Bos taurus MRPL45 Large ribosomal subunit protein mL45

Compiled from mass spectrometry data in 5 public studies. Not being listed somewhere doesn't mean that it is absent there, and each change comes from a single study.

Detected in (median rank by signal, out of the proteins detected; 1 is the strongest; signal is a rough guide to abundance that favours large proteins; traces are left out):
* myoblasts	no. 1700 of 4800 (1 study)
* blastocyst	no. 1600 of 2300 (1 study)
* MDBK cells (Bos taurus with Caprine alphaherpesvirus 1)	no. 2000 of 3100 (1 study)
* MDBK cells	no. 2100 of 3100 (1 study)
* kidney	no. 2800 of 5200 (1 study)

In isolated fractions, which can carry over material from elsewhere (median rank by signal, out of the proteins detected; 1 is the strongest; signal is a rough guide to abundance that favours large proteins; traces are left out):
* heart, mitochondria	no. 680 of 3500 (1 study)